Title: VCAN Versican in Macaca fascicularis

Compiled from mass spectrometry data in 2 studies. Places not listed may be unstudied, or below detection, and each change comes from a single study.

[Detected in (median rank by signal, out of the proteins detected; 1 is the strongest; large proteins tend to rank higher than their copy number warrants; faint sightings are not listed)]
- spinal cord  #82 of 5200 (1 study)
- cerebral cortex  #130 of 5300 (1 study)

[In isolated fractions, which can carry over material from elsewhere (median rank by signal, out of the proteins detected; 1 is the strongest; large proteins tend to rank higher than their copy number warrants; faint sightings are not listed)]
- cerebral cortex, synaptosomes  #220 of 7900 (1 study)